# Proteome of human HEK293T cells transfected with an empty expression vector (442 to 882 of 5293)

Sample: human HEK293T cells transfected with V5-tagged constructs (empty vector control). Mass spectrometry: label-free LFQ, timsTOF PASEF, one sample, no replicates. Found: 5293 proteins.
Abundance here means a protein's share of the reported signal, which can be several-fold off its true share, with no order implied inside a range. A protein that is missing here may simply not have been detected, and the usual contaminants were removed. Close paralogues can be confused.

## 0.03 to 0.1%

| Symbol | Name |
| --- | --- |
| AARS1 | Alanine--tRNA ligase, cytoplasmic |
| ABCF2 | ATP-binding cassette sub-family F member 2 |
| ACAD9 | Complex I assembly factor ACAD9, mitochondrial |
| ADAR | Double-stranded RNA-specific adenosine deaminase |
| ADK | Adenosine kinase |
| ADSL | Adenylosuccinate lyase |
| AGPS | Alkyldihydroxyacetonephosphate synthase, peroxisomal |
| AIMP2 | Aminoacyl tRNA synthase complex-interacting multifunctional protein 2 |
| AK1 | Adenylate kinase isoenzyme 1 |
| AKR1A1 | Aldo-keto reductase family 1 member A1 |
| AKR1B1 | Aldo-keto reductase family 1 member B1 |
| ALDH1B1 | Aldehyde dehydrogenase X, mitochondrial |
| AMOT | Angiomotin |
| ANKFY1 | Rabankyrin-5 |
| ANP32B | Acidic leucine-rich nuclear phosphoprotein 32 family member B |
| AP2B1 | AP-2 complex subunit beta |
| AP3D1 | AP-3 complex subunit delta-1 |
| ARHGDIA | Rho GDP-dissociation inhibitor 1 |
| ATOX1 | Copper transport protein ATOX1 |
| ATP5PD | ATP synthase peripheral stalk subunit d, mitochondrial |
| ATP5PF | ATP synthase peripheral stalk subunit F6, mitochondrial |
| BCAP31 | B-cell receptor-associated protein 31 |
| BOLA2 | BolA-like protein 2 |
| BPNT1 | 3'(2'),5'-bisphosphate nucleotidase 1 |
| BUB1B | Mitotic checkpoint serine/threonine-protein kinase BUB1 beta |
| BUB3 | Mitotic checkpoint protein BUB3 |
| CA2 | Carbonic anhydrase 2 |
| CAB39 | Calcium-binding protein 39 |
| CAPZB | F-actin-capping protein subunit beta |
| CCAR1 | Cell division cycle and apoptosis regulator protein 1 |
| CCAR2 | Cell cycle and apoptosis regulator protein 2 |
| CCDC47 | PAT complex subunit CCDC47 |
| CDC37 | Hsp90 co-chaperone Cdc37 |
| CDC5L | Cell division cycle 5-like protein |
| CENPV | Centromere protein V |
| CHD4 | Chromodomain-helicase-DNA-binding protein 4 |
| CHERP | Calcium homeostasis endoplasmic reticulum protein |
| CISD1 | CDGSH iron-sulfur domain-containing protein 1 |
| CKMT1A | Creatine kinase U-type, mitochondrial |
| CLIC1 | Chloride intracellular channel protein 1 |
| CLIC4 | Chloride intracellular channel protein 4 |
| CNPY2 | Protein canopy homolog 2 |
| COPB1 | Coatomer subunit beta |
| COPS4 | COP9 signalosome complex subunit 4 |
| COX6B1 | Cytochrome c oxidase subunit 6B1 |
| CSNK2A1/CSNK2A3 | Casein kinase II subunit alpha |
| CSTB | Cystatin-B |
| CTPS1 | CTP synthase 1 |
| CYC1 | Cytochrome c1, heme protein, mitochondrial |
| DAP3 | Small ribosomal subunit protein mS29 |
| DARS1 | Aspartate--tRNA ligase, cytoplasmic |
| DCTN2 | Dynactin subunit 2 |
| DDT/DDTL | D-dopachrome decarboxylase |
| DDX18 | ATP-dependent RNA helicase DDX18 |
| DDX47 | Probable ATP-dependent RNA helicase DDX47 |
| DDX6 | Probable ATP-dependent RNA helicase DDX6 |
| DFFA | DNA fragmentation factor subunit alpha |
| DHRS7 | Dehydrogenase/reductase SDR family member 7 |
| DIS3 | Exosome complex exonuclease RRP44 |
| DNAJC8 | DnaJ homolog subfamily C member 8 |
| DPY30 | Protein dpy-30 homolog |
| DSTN | Destrin |
| DTYMK | Thymidylate kinase |
| ECHS1 | Enoyl-CoA hydratase, mitochondrial |
| ECI1 | Enoyl-CoA delta isomerase 1, mitochondrial |
| ECI2 | Enoyl-CoA delta isomerase 2 |
| EDC4 | Enhancer of mRNA-decapping protein 4 |
| EIF2S3/EIF2S3B | Eukaryotic translation initiation factor 2 subunit 3 |
| EIF3A | Eukaryotic translation initiation factor 3 subunit A |
| EIF3B | Eukaryotic translation initiation factor 3 subunit B |
| EIF3G | Eukaryotic translation initiation factor 3 subunit G |
| EIF3J | Eukaryotic translation initiation factor 3 subunit J |
| EIF4B | Eukaryotic translation initiation factor 4B |
| EIF4E | Eukaryotic translation initiation factor 4E |
| EIF5 | Eukaryotic translation initiation factor 5 |
| ELOC | Elongin-C |
| EMD | Emerin |
| EPHX1 | Epoxide hydrolase 1 |
| ERLIN2 | Erlin-2 |
| ERP44 | Endoplasmic reticulum resident protein 44 |
| FARSB | Phenylalanine--tRNA ligase beta subunit |
| FH | Fumarate hydratase, mitochondrial |
| FHL1 | Four and a half LIM domains protein 1 |
| FIP1L1 | Pre-mRNA 3'-end-processing factor FIP1 |
| FLNB | Filamin-B |
| FTSJ3 | pre-rRNA 2'-O-ribose RNA methyltransferase FTSJ3 |
| FUBP3 | Far upstream element-binding protein 3 |
| FUS | RNA-binding protein FUS |
| FXN | Frataxin, mitochondrial |
| GATD3 | Glutamine amidotransferase-like class 1 domain-containing protein 3, mitochondrial |
| GCLM | Glutamate--cysteine ligase regulatory subunit |
| GCN1 | Stalled ribosome sensor GCN1 |
| GLRX3 | Glutaredoxin-3 |
| GMPS | GMP synthase [glutamine-hydrolyzing] |
| GNAS | Guanine nucleotide-binding protein G(s) subunit alpha |
| GRHPR | Glyoxylate reductase/hydroxypyruvate reductase |
| GSR | Glutathione reductase, mitochondrial |
| GSTO1 | Glutathione S-transferase omega-1 |
| HADHA | Trifunctional enzyme subunit alpha, mitochondrial |
| HDAC1 | Histone deacetylase 1 |
| HDGF | Hepatoma-derived growth factor |
| HEXB | Beta-hexosaminidase subunit beta |
| HINT2 | Adenosine 5'-monophosphoramidase HINT2 |
| HLCS | Biotin--protein ligase |
| HMBS | Porphobilinogen deaminase |
| HMOX1 | Heme oxygenase 1 |
| HNRNPAB | Heterogeneous nuclear ribonucleoprotein A/B |
| HNRNPDL | Heterogeneous nuclear ribonucleoprotein D-like |
| HSDL2 | Hydroxysteroid dehydrogenase-like protein 2 |
| HYOU1 | Hypoxia up-regulated protein 1 |
| IARS1 | Isoleucine--tRNA ligase, cytoplasmic |
| IARS2 | Isoleucine--tRNA ligase, mitochondrial |
| IDH1 | Isocitrate dehydrogenase [NADP] cytoplasmic |
| IDI1 | Isopentenyl-diphosphate Delta-isomerase 1 |
| IMMT | MICOS complex subunit MIC60 |
| IQGAP1 | Ras GTPase-activating-like protein IQGAP1 |
| KARS1 | Lysine--tRNA ligase |
| KPNA1 | Importin subunit alpha-5 |
| KPNA3 | Importin subunit alpha-4 |
| KPNA4 | Importin subunit alpha-3 |
| KTN1 | Kinectin |
| LARS1 | Leucine--tRNA ligase, cytoplasmic |
| LSM8 | U6 snRNA-associated Sm-like protein LSm8 |
| LUC7L3 | Luc7-like protein 3 |
| M0QYT0 | RRM domain-containing protein |
| MACROH2A2 | Core histone macro-H2A.2 |
| MAP4 | Microtubule-associated protein 4 |
| MAPRE2 | Microtubule-associated protein RP/EB family member 2 |
| MBD3 | Methyl-CpG-binding domain protein 3 |
| MCM3 | DNA replication licensing factor MCM3 |
| MCM4 | DNA replication licensing factor MCM4 |
| MCM6 | DNA replication licensing factor MCM6 |
| MCM7 | DNA replication licensing factor MCM7 |
| MCTS1/MCTS2 | Malignant T-cell-amplified sequence 1 |
| MDH1 | Malate dehydrogenase, cytoplasmic |
| MMAB | Corrinoid adenosyltransferase MMAB |
| MSN | Moesin |
| MTAP | S-methyl-5'-thioadenosine phosphorylase |
| MTCH2 | Mitochondrial carrier homolog 2 |
| MTHFD2 | Bifunctional methylenetetrahydrofolate dehydrogenase/cyclohydrolase, mitochondrial |
| MTIF3 | Translation initiation factor IF-3, mitochondrial |
| MTX2 | Metaxin-2 |
| MYH10 | Myosin-10 |
| MYL12B/MYL12A/MYL9 | Myosin regulatory light chain 12B |
| NACA | Nascent polypeptide-associated complex subunit alpha, muscle-specific form |
| NAPA | Alpha-soluble NSF attachment protein |
| NAT10 | RNA cytidine acetyltransferase |
| NDUFA13 | NADH dehydrogenase [ubiquinone] 1 alpha subcomplex subunit 13 |
| NDUFA8 | NADH dehydrogenase [ubiquinone] 1 alpha subcomplex subunit 8 |
| NDUFA9 | NADH dehydrogenase [ubiquinone] 1 alpha subcomplex subunit 9, mitochondrial |
| NDUFS2 | NADH dehydrogenase [ubiquinone] iron-sulfur protein 2, mitochondrial |
| NDUFS6 | NADH dehydrogenase [ubiquinone] iron-sulfur protein 6, mitochondrial |
| NIP7 | 60S ribosome subunit biogenesis protein NIP7 homolog |
| NKRF | NF-kappa-B-repressing factor |
| NMT1 | Glycylpeptide N-tetradecanoyltransferase 1 |
| NOMO2/NOMO3 | BOS complex subunit NOMO2 |
| NOP56 | Nucleolar protein 56 |
| NPEPPS | Puromycin-sensitive aminopeptidase |
| NPLOC4 | Nuclear protein localization protein 4 homolog |
| NPM3 | Nucleoplasmin-3 |
| NSDHL | Sterol-4-alpha-carboxylate 3-dehydrogenase, decarboxylating |
| NSUN2 | RNA cytosine C(5)-methyltransferase NSUN2 |
| NUDC | Nuclear migration protein nudC |
| NUDT21 | Cleavage and polyadenylation specificity factor subunit 5 |
| NUDT5 | ADP-sugar pyrophosphatase |
| NUP93 | Nuclear pore complex protein Nup93 |
| OGDH | 2-oxoglutarate dehydrogenase complex component E1 |
| PABPC4 | Polyadenylate-binding protein 4 |
| PAFAH1B2 | Platelet-activating factor acetylhydrolase IB subunit alpha2 |
| PDCD11 | Protein RRP5 homolog |
| PDHB | Pyruvate dehydrogenase E1 component subunit beta, mitochondrial |
| PEBP1 | Phosphatidylethanolamine-binding protein 1 |
| PFAS | Phosphoribosylformylglycinamidine synthase |
| PGM1 | Phosphoglucomutase-1 |
| PGRMC1 | Membrane-associated progesterone receptor component 1 |
| PHPT1 | 14 kDa phosphohistidine phosphatase |
| PIN1 | Peptidyl-prolyl cis-trans isomerase NIMA-interacting 1 |
| PLIN3 | Perilipin-3 |
| PLRG1 | Pleiotropic regulator 1 |
| PLS1 | Plastin-1 |
| POLDIP2 | Polymerase delta-interacting protein 2 |
| PPP1R14B | Protein phosphatase 1 regulatory subunit 14B |
| PPP2CA/PPP2CB | Serine/threonine-protein phosphatase 2A catalytic subunit alpha isoform |
| PRMT1 | Protein arginine N-methyltransferase 1 |
| PRMT5 | Protein arginine N-methyltransferase 5 |
| PRPSAP2 | Phosphoribosyl pyrophosphate synthase-associated protein 2 |
| PSAT1 | Phosphoserine aminotransferase |
| PSIP1 | PC4 and SFRS1-interacting protein |
| PSMA1 | Proteasome subunit alpha type-1 |
| PSMA6 | Proteasome subunit alpha type-6 |
| PSMB2 | Proteasome subunit beta type-2 |
| PSMC2 | 26S proteasome regulatory subunit 7 |
| PSMD13 | 26S proteasome non-ATPase regulatory subunit 13 |
| PSMD14 | 26S proteasome non-ATPase regulatory subunit 14 |
| PSME3 | Proteasome activator complex subunit 3 |
| PUF60 | Poly(U)-binding-splicing factor PUF60 |
| PYCR1 | Pyrroline-5-carboxylate reductase 1, mitochondrial |
| PYGL | Glycogen phosphorylase, liver form |
| QARS1 | Glutamine--tRNA ligase |
| RAB10 | Ras-related protein Rab-10 |
| RAB7A | Ras-related protein Rab-7a |
| RAP1B/RAP1BL | Ras-related protein Rap-1b |
| RAP1GDS1 | Rap1 GTPase-GDP dissociation stimulator 1 |
| RARS1 | Arginine--tRNA ligase, cytoplasmic |
| RAVER1 | Ribonucleoprotein PTB-binding 1 |
| RBM15 | RNA-binding protein 15 |
| RBM17 | Splicing factor 45 |
| RBM25 | RNA-binding protein 25 |
| RBM4 | RNA-binding protein 4 |
| RBM8A | RNA-binding protein 8A |
| RPL13A/RPL13AP3 | Large ribosomal subunit protein uL13 |
| RPL14 | Large ribosomal subunit protein eL14 |
| RPL19 | Large ribosomal subunit protein eL19 |
| RPL23 | Large ribosomal subunit protein uL14 |
| RPL26 | Large ribosomal subunit protein uL24 |
| RPL30 | Large ribosomal subunit protein eL30 |
| RPL37A | Large ribosomal subunit protein eL43 |
| RPRD1B | Regulation of nuclear pre-mRNA domain-containing protein 1B |
| RPS10/RPS10P5 | Small ribosomal subunit protein eS10 |
| RPS11 | Small ribosomal subunit protein uS17 |
| RPS14 | Small ribosomal subunit protein uS11 |
| RPS15 | Small ribosomal subunit protein uS19 |
| RPS21 | Small ribosomal subunit protein eS21 |
| RPS23 | Small ribosomal subunit protein uS12 |
| RPS6 | Small ribosomal subunit protein eS6 |
| RPSA | Small ribosomal subunit protein uS2 |
| RTRAF | RNA transcription, translation and transport factor protein |
| RUVBL1 | RuvB-like 1 |
| SARNP | SAP domain-containing ribonucleoprotein |
| SBDS | Ribosome maturation protein SBDS |
| SCCPDH | Saccharopine dehydrogenase-like oxidoreductase |
| SCOC | Short coiled-coil protein |
| SEC13 | Protein SEC13 homolog |
| SEC23IP | SEC23-interacting protein |
| SEC61A1 | Protein transport protein Sec61 subunit alpha isoform 1 |
| SEH1L | Nucleoporin SEH1 |
| SEPTIN2 | Septin-2 |
| SERPINH1 | Serpin H1 |
| SF3A1 | Splicing factor 3A subunit 1 |
| SF3A2 | Splicing factor 3A subunit 2 |
| SF3A3 | Splicing factor 3A subunit 3 |
| SF3B2 | Splicing factor 3B subunit 2 |
| SF3B3 | Splicing factor 3B subunit 3 |
| SGTA | Small glutamine-rich tetratricopeptide repeat-containing protein alpha |
| SLC25A1 | Tricarboxylate transport protein, mitochondrial |
| SLC25A11 | Mitochondrial 2-oxoglutarate/malate carrier protein |
| SLC3A2 | Amino acid transporter heavy chain SLC3A2 |
| SMARCC1 | SWI/SNF complex subunit SMARCC1 |
| SMC2 | Structural maintenance of chromosomes protein 2 |
| SMC3 | Structural maintenance of chromosomes protein 3 |
| SNRPC | U1 small nuclear ribonucleoprotein C |
| SNU13 | NHP2-like protein 1 |
| SNW1 | SNW domain-containing protein 1 |
| SOD2 | Superoxide dismutase [Mn], mitochondrial |
| SPTBN1 | Spectrin beta chain, non-erythrocytic 1 |
| SRP54 | Signal recognition particle subunit SRP54 |
| SRSF10 | Serine/arginine-rich splicing factor 10 |
| SRSF2 | Serine/arginine-rich splicing factor 2 |
| SRSF7 | Serine/arginine-rich splicing factor 7 |
| SSB | Lupus La protein |
| SURF4 | Surfeit locus protein 4 |
| TARDBP | TAR DNA-binding protein 43 |
| TBCA | Tubulin-specific chaperone A |
| TCERG1 | Transcription elongation regulator 1 |
| TCOF1 | Treacle protein |
| TECR | Very-long-chain enoyl-CoA reductase |
| THRAP3 | Thyroid hormone receptor-associated protein 3 |
| TIMM9 | Mitochondrial import inner membrane translocase subunit Tim9 |
| TIPRL | TIP41-like protein |
| TLN1 | Talin-1 |
| TMEM205 | Transmembrane protein 205 |
| TMPO | Lamina-associated polypeptide 2, isoform alpha |
| TMX1 | Thioredoxin-related transmembrane protein 1 |
| TOMM22 | Mitochondrial import receptor subunit TOM22 homolog |
| TOMM70 | Mitochondrial import receptor subunit TOM70 |
| TRAP1 | Heat shock protein 75 kDa, mitochondrial |
| TRIM28 | Transcription intermediary factor 1-beta |
| TRMT10C | tRNA methyltransferase 10 homolog C |
| TSNAX | Translin-associated protein X |
| TTLL12 | Tubulin--tyrosine ligase-like protein 12 |
| TXNDC12 | Thioredoxin domain-containing protein 12 |
| U2AF1 | Splicing factor U2AF 35 kDa subunit |
| UBA5 | Ubiquitin-like modifier-activating enzyme 5 |
| UBE2I | SUMO-conjugating enzyme UBC9 |
| UCHL3 | Ubiquitin carboxyl-terminal hydrolase isozyme L3 |
| UQCRC2 | Cytochrome b-c1 complex subunit 2, mitochondrial |
| USO1 | General vesicular transport factor p115 |
| UTP14A | U3 small nucleolar RNA-associated protein 14 homolog A |
| VAPA | Vesicle-associated membrane protein-associated protein A |
| VARS1 | Valine--tRNA ligase |
| VDAC1 | Non-selective voltage-gated ion channel VDAC1 |
| VDAC2 | Non-selective voltage-gated ion channel VDAC2 |
| WARS1 | Tryptophan--tRNA ligase, cytoplasmic |
| WDR12 | Ribosome biogenesis protein WDR12 |
| ZC3H4 | Zinc finger CCCH domain-containing protein 4 |
| ZNF207 | BUB3-interacting and GLEBS motif-containing protein ZNF207 |

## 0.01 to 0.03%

| Gene | Protein name |
| --- | --- |
| ABCC1 | Multidrug resistance-associated protein 1 |
| ABCD3 | ATP-binding cassette sub-family D member 3 |
| ABCE1 | ATP-binding cassette sub-family E member 1 |
| ABCF1 | ATP-binding cassette sub-family F member 1 |
| ACSL3 | Fatty acid CoA ligase Acsl3 |
| ACTR1A | Alpha-centractin |
| AP2M1 | AP-2 complex subunit mu |
| APMAP | Adipocyte plasma membrane-associated protein |
| ARPC2 | Actin-related protein 2/3 complex subunit 2 |
| CACYBP | Calcyclin-binding protein |
| CARS1 | Cysteine--tRNA ligase, cytoplasmic |
| CBS | Cystathionine beta-synthase |
| CD99 | CD99 antigen |
| CLASP1 | CLIP-associating protein 1 |
| CNBP | CCHC-type zinc finger nucleic acid binding protein |
| CNDP2 | Cytosolic non-specific dipeptidase |
| COMT | Catechol O-methyltransferase |
| COPS5 | COP9 signalosome complex subunit 5 |
| CPNE3 | Copine-3 |
| CPSF1 | Cleavage and polyadenylation specificity factor subunit 1 |
| CRYZ | Quinone oxidoreductase |
| CSDE1 | Cold shock domain-containing protein E1 |
| CTTN | Src substrate cortactin |
| CYP20A1 | Cytochrome P450 20A1 |
| DAZAP1 | DAZ-associated protein 1 |
| DBN1 | Drebrin |
| DCTPP1 | dCTP pyrophosphatase 1 |
| DLAT | Dihydrolipoyllysine-residue acetyltransferase component of pyruvate dehydrogenase complex, mitochondrial |
| DMD | Dystrophin |
| DNM1L | Dynamin-1-like protein |
| EIF3L | Eukaryotic translation initiation factor 3 subunit L |
| EIF5B | Eukaryotic translation initiation factor 5B |
| ELAC2 | Zinc phosphodiesterase ELAC protein 2 |
| ENAH | Protein enabled homolog |
| ENSA | Alpha-endosulfine |
| EWSR1 | RNA-binding protein EWS |
| FAM50A | Protein FAM50A |
| FBXO7 | F-box only protein 7 |
| FKBP10 | Peptidyl-prolyl cis-trans isomerase FKBP10 |
| G3BP2 | Ras GTPase-activating protein-binding protein 2 |
| GTF2I | General transcription factor II-I |
| HCFC1 | Host cell factor 1 |
| HIBCH | 3-hydroxyisobutyryl-CoA hydrolase, mitochondrial |
| HK1 | Hexokinase-1 |
| HSPA6/HSPA7 | Heat shock 70 kDa protein 6 |
| IDH3A | Isocitrate dehydrogenase [NAD] subunit alpha, mitochondrial |
| IDH3B | Isocitrate dehydrogenase [NAD] subunit beta, mitochondrial |
| JPT1 | Jupiter microtubule associated homolog 1 |
| LCP1 | Plastin-2 |
| LETM1 | Mitochondrial proton/calcium exchanger protein |
| LRRC47 | Leucine-rich repeat-containing protein 47 |
| LYAR | Cell growth-regulating nucleolar protein |
| MACF1 | Microtubule actin crosslinking factor 1 |
| MANF | Mesencephalic astrocyte-derived neurotrophic factor |
| MAPRE1 | Microtubule-associated protein RP/EB family member 1 |
| MAT2A | S-adenosylmethionine synthase isoform type-2 |
| MDN1 | Midasin |
| MOGS | Mannosyl-oligosaccharide glucosidase |
| MPST | 3-mercaptopyruvate sulfurtransferase |
| MRPL12 | Large ribosomal subunit protein bL12m |
| MRPL13 | Large ribosomal subunit protein uL13m |
| MRPL44 | Large ribosomal subunit protein mL44 |
| MRPS27 | Small ribosomal subunit protein mS27 |
| MRTO4 | mRNA turnover protein 4 homolog |
| MTA1 | Metastasis-associated protein MTA1 |
| MYBBP1A | Myb-binding protein 1A |
| NAA10 | N-alpha-acetyltransferase 10 |
| NANS | N-acetylneuraminate-9-phosphate synthase |
| NCDN | Neurochondrin |
| NDRG1 | Protein NDRG1 |
| NDUFA5 | NADH dehydrogenase [ubiquinone] 1 alpha subcomplex subunit 5 |
| NDUFAB1 | Acyl carrier protein |
| NDUFAF4 | NADH dehydrogenase [ubiquinone] 1 alpha subcomplex assembly factor 4 |
| NEFM | Neurofilament medium polypeptide |
| NELFB | Negative elongation factor B |
| NFYA | Nuclear transcription factor Y subunit alpha |
| NGDN | Neuroguidin |
| NOC3L | Nucleolar complex protein 3 homolog |
| NOL9 | Polynucleotide 5'-hydroxyl-kinase NOL9 |
| NOP2 | 28S rRNA (cytosine(4447)-C(5))-methyltransferase |
| NSF | Vesicle-fusing ATPase |
| NT5DC1 | 5'-nucleotidase domain-containing protein 1 |
| NUP205 | Nuclear pore complex protein Nup205 |
| NUP43 | Nucleoporin Nup43 |
| NUP50 | Nuclear pore complex protein Nup50 |
| NUP54 | Nucleoporin p54 |
| OCIAD1 | OCIA domain-containing protein 1 |
| OTUB1 | Ubiquitin thioesterase OTUB1 |
| PAFAH1B3 | Platelet-activating factor acetylhydrolase IB subunit alpha1 |
| PGAM5 | Serine/threonine-protein phosphatase PGAM5, mitochondrial |
| PIGS | GPI-anchor transamidase component PIGS |
| PIP4K2C | Phosphatidylinositol 5-phosphate 4-kinase type-2 gamma |
| PNN | Pinin |
| POGLUT3 | Protein O-glucosyltransferase 3 |
| POLE3 | DNA polymerase epsilon subunit 3 |
| PPA2 | Inorganic pyrophosphatase 2, mitochondrial |
| PPP1CB | Serine/threonine-protein phosphatase PP1-beta catalytic subunit |
| PRKRA | Interferon-inducible double-stranded RNA-dependent protein kinase activator A |
| PRPF3 | U4/U6 small nuclear ribonucleoprotein Prp3 |
| PRPF40A | Pre-mRNA-processing factor 40 homolog A |
| PRPF6 | Pre-mRNA-processing factor 6 |
| PSAP | Prosaposin |
| PSMB7 | Proteasome subunit beta type-7 |
| PSMD11 | 26S proteasome non-ATPase regulatory subunit 11 |
| PSMD3 | 26S proteasome non-ATPase regulatory subunit 3 |
| PSMD4 | 26S proteasome non-ATPase regulatory subunit 4 |
| PSMF1 | Proteasome inhibitor PI31 subunit |
| PTBP2 | Polypyrimidine tract-binding protein 2 |
| RAB14 | Ras-related protein Rab-14 |
| RAB8A | Ras-related protein Rab-8A |
| RAB9A | Ras-related protein Rab-9A |
| RABGGTB | Geranylgeranyl transferase type-2 subunit beta |
| RBBP6 | E3 ubiquitin-protein ligase RBBP6 |
| RBM14 | RNA-binding protein 14 |
| RBM27 | RNA-binding protein 27 |
| RECQL5 | ATP-dependent DNA helicase Q5 |
| RFC5 | Replication factor C subunit 5 |
| RNPEP | Aminopeptidase B |
| RPA1 | Replication protein A 70 kDa DNA-binding subunit |
| RPF2 | Ribosome production factor 2 homolog |
| SCAF8 | SR-related and CTD-associated factor 8 |
| SEC11A | Signal peptidase complex catalytic subunit SEC11A |
| SEC23A | Protein transport protein Sec23A |
| SEPHS1 | Selenide, water dikinase 1 |
| SHMT2 | Serine hydroxymethyltransferase, mitochondrial |
| SKP1 | S-phase kinase-associated protein 1 |
| SNX2 | Sorting nexin-2 |
| SRRT | Serrate RNA effector molecule homolog |
| SRSF4 | Serine/arginine-rich splicing factor 4 |
| STAG2 | Cohesin subunit SA-2 |
| STMN1 | Stathmin |
| SUCLG1 | Succinate--CoA ligase [ADP/GDP-forming] subunit alpha, mitochondrial |
| TAF15 | TATA-binding protein-associated factor 2N |
| TEX10 | Testis-expressed protein 10 |
| TOM1 | Target of Myb1 membrane trafficking protein |
| TOP2B | DNA topoisomerase 2-beta |
| TPP2 | Tripeptidyl-peptidase 2 |
| TPR | Nucleoprotein TPR |
| UBA2 | SUMO-activating enzyme subunit 2 |
| UBE2N | Ubiquitin-conjugating enzyme E2 N |
| UBTF | Nucleolar transcription factor 1 |
| UQCRFS1 | Cytochrome b-c1 complex subunit Rieske, mitochondrial |
| VPS35 | Vacuolar protein sorting-associated protein 35 |
| XPOT | Exportin-T |
| ZFR | Zinc finger RNA-binding protein |